Title: Caenorhabditis elegans taf-4 (Transcription initiation factor TFIID subunit 4)

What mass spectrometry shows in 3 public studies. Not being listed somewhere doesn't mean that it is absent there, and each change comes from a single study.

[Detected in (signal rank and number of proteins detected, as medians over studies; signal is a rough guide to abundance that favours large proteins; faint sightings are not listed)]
young adult [rank 3200 of 5400 (1 study)]
whole animal [rank 4100 of 6000 (1 study)]

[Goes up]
soluble fraction of lysate from non-synchronized hsp-17 deletion Caenorhabditis elegans heated at 37 °C; added Sip1 vs no added chaperone: 1.5-fold (n=4)